SPB 22:1;O2

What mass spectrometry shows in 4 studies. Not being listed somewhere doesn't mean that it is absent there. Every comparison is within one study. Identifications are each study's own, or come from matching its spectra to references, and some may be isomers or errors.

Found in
- head (Drosophila melanogaster)  1 study
- feces (Homo sapiens)  1 study
- blood plasma (Homo sapiens)  1 study
- CD4+ T cells (Mus musculus)  1 study
- cultured cells (Veillonella parvula)  1 study
- feces (microbial community with Homo sapiens)  1 study

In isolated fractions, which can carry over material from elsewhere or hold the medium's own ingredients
- cultured cells, culture medium (Veillonella parvula)  1 study

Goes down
- age 2 months vs birth [feces of infants and young children]: 15× (n=40)
- age 6 months vs birth [feces of infants and young children]: 14× (n=40)
- age 24 months vs birth [feces of infants and young children]: 9.1× (n=40)